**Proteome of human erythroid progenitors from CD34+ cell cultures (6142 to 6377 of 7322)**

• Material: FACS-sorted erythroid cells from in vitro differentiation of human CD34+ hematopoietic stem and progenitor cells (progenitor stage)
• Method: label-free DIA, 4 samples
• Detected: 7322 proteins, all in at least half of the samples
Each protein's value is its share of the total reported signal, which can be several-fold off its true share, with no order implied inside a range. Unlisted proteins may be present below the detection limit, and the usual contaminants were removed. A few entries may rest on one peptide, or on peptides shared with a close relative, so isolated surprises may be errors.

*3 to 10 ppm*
• ACBD5
• ADAM8
• AGO3
• AGPAT1
• AKAP10
• AKAP13
• AKIP1
• ALG2
• ALKBH7
• AMD1
• AMPD3
• ANAPC13
• ANKRD39
• ANKRD49
• ANO6
• APCS
• ARB2A
• AREL1
• ARG1
• ARHGAP10
• ARID3A
• ATP11C
• B9D2
• BCAS3
• BCOR
• BEND3
• BRPF3
• C4BPA
• CCDC32
• CCDC88B
• CCND3
• CDK19
• CDKN2AIPNL
• CFAP36
• CFAP410
• CFH
• CHML
• CLASRP
• CMTM6
• CNOT8
• CNTROB
• CRACD
• CROT
• CTIF
• DHRS7B
• DPY19L3
• DUSP11
• DVL2
• EBAG9
• EHBP1
• EIF2AK1
• EMB
• EME1
• EPHX2
• ERICH1
• EVL
• FAM177A1
• FAM83F
• FBXL12
• FBXL6
• FBXO11
• FBXO45
• FBXO9
• FLYWCH1
• GCC1
• GDPD1
• GFER
• GGPS1
• GID4
• GMIP
• GPSM1
• GRPEL2
• HDAC4
• HDC
• HK3
• HMBOX1
• HMGCR
• HMGXB4
• IFIT1
• IFT122
• INPP5B
• IRF5
• ISG20L2
• KDM3A
• KDM5B
• KLHL18
• KMT2D
• KMT5A
• L3HYPDH
• L3MBTL3
• LPP
• LRIF1
• LRIG2
• LRMDA
• LRRC14
• LRRC8A
• LY75
• MADD
• MAP3K2
• MCRS1
• ME3
• MEAK7
• MED29
• MED9
• METTL15
• METTL26
• METTL8
• MFSD6
• MINK1
• MLC1
• MLKL
• MRM2
• MTMR1
• MYB
• MYBL2
• MYSM1
• MZB1
• NAA38
• NAA40
• NCOA2
• NCOR2
• NCR3LG1
• NDEL1
• NEK1
• NHSL3
• NLRP2
• NOL4L
• NOMO1
• OCRL
• ORC3
• OTUD7B
• PAN2
• PANK2
• PARP10
• PCGF1
• PCYT1B
• PFKFB3
• PHF21A
• PIAS1
• PIBF1
• PIK3CA
• PIP5K1A
• PKP4
• PLEK2
• PLEKHM2
• PNPLA8
• POC5
• POGK
• PPM1H
• PPP1R35
• PTDSS2
• PTPMT1
• PUS3
• RAB2B
• RAD51C
• RALGAPB
• RANBP6
• RASSF5
• RBAK
• RBBP9
• RBFA
• RBKS
• RBL1
• RC3H2
• REEP3
• RFX5
• RFXAP
• RPUSD4
• RSAD1
• S100A8
• SARAF
• SCAI
• SHARPIN
• SIGLEC6
• SKI
• SLC4A2
• SLC9A7
• SLFN13
• SMPD1
• SMPDL3B
• SP110
• SPG11
• SPRYD7
• SPTY2D1
• SSX2IP
• ST7
• STK32C
• STK35
• STX2
• STXBP4
• TADA3
• TCTN3
• TDRKH
• TFAP4
• TGS1
• THAP12
• TIMP3
• TMEM237
• TNFRSF10A
• TNFSF9
• TOMM40L
• TOMM7
• TPCN2
• TRMT61B
• TSPAN31
• TTC21B
• TTC7B
• TTF1
• TTF2
• TYW3
• UQCC3
• UQCC4
• USP16
• VARS2
• VMA22
• VSIR
• WDSUB1
• WDTC1
• XPR1
• XYLB
• ZBTB44
• ZBTB9
• ZDHHC6
• ZFAND2B
• ZFAND3
• ZFYVE1
• ZHX1
• ZNF106
• ZNF143
• ZNF22
• ZNF280D
• ZNF362
• ZNF384
• ZNF574
• ZNF654
• ZNF740